## Nudcd2 NudC domain-containing protein 2 in Mesocricetus auratus

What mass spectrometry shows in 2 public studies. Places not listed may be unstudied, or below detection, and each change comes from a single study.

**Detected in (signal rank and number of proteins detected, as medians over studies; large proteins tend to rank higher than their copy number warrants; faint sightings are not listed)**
  inferior colliculus; #2400 of 5000 (1 study)
  BHK-21 cells; #4400 of 7000 (1 study)

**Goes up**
  hamster BHK-21 fibroblast cells; 4 °C cold exposure vs 37 °C: 1.4-fold (n=4)